## Kbtbd11, Kelch repeat and BTB domain containing 11, Rattus norvegicus

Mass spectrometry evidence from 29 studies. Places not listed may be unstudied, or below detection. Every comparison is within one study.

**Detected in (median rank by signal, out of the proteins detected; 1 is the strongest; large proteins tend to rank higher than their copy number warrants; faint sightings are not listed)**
cerebellum molecular layer; rank 890 of 5100 (1 study)
visual cortex; rank 660 of 1900 (1 study)
cerebellar white matter; rank 1200 of 4900 (1 study)
medial amygdala; rank 1200 of 4500 (1 study)
hippocampus; rank 1400 of 4600 (8 studies, middle half 1200 to 1600)
brain; rank 1400 of 3600 (4 studies, 1100 to 2700)
nucleus accumbens; rank 1900 of 5900 (2 studies, 1100 to 2800)
spinal cord; rank 2100 of 6700 (2 studies, 1800 to 2300)
cerebral cortex; rank 1600 of 3900 (1 study)
neocortex; rank 1500 of 3300 (1 study)
kidney; rank 2300 of 7300 (3 studies, 1900 to 2800)
medial prefrontal cortex; rank 1800 of 4500 (1 study)
frontal cortex; rank 2100 of 5800 (2 studies, 1700 to 2500)
trigeminal ganglion; rank 2100 of 4800 (1 study)
PC12 cells; rank 2100 of 3900 (1 study)
neurointermediate lobe of pituitary; rank 3500 of 7400 (2 studies, 2800 to 4200)
testis; rank 3100 of 5600 (1 study)
cultured neuronal cells; rank 3500 of 6300 (1 study)
kidney tubules; rank 3400 of 5900 (1 study)

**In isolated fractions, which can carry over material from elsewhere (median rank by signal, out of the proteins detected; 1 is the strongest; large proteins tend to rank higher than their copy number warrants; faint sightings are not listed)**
frontal cortex, synaptosomes; rank 1800 of 6700 (1 study)

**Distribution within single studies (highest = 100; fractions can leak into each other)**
kidney 100, testis 47, lung 25

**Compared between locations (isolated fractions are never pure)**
Rattus norvegicus | lung vs kidney | 4.2-fold lower (n=4)
Rattus norvegicus | testis vs kidney | 2.1-fold lower (n=4)